## chk-1, Serine/threonine-protein kinase chk-1, Caenorhabditis elegans

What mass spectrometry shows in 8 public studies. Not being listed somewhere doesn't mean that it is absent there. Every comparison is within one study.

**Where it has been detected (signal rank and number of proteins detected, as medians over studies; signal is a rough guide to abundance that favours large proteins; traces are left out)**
• embryo	no. 1300 of 1900 (1 study)
• whole animal	no. 2400 of 5500 (2 studies, 1400 to 3400)
• whole organism	no. 2800 of 4000 (2 studies, 2500 to 3100)
• whole body	no. 3400 of 5200 (3 studies, 3200 to 3400)